**Bos taurus DHRS4, Dehydrogenase/reductase SDR family member 4**

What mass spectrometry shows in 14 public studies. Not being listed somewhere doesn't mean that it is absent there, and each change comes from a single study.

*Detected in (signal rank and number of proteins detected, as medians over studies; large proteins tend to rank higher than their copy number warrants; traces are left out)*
- kidney  no. 140 of 5200 (1 study)
- liver  no. 100 of 720 (1 study)
- myoblasts  no. 600 of 4800 (1 study)
- embryo  no. 600 of 1700 (1 study)
- granulosa cells  no. 980 of 4100 (1 study)
- sperm  no. 660 of 1700 (3 studies, 660 to 740)
- endometrial epithelial cells  no. 650 of 1700 (1 study)
- MDBK cells (Bos taurus with Caprine alphaherpesvirus 1)  no. 970 of 3100 (1 study)
- MDBK cells  no. 1000 of 3100 (1 study)
- rumen epithelium  no. 1000 of 3000 (1 study)
- 8-12 cell embryo  no. 810 of 1600 (1 study)
- 4-6 cell embryo  no. 940 of 1600 (1 study)

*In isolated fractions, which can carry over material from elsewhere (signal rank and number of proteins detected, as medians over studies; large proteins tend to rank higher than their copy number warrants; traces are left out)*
- heart, mitochondria  no. 240 of 3500 (1 study)
- liver, membranes  no. 180 of 1000 (1 study)

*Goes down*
- conventional differentiation medium vs undifferentiated myoblasts in myoblast medium [primary bovine myoblast lines derived from skeletal muscle and expanded in culture]: 1.4× (n=2)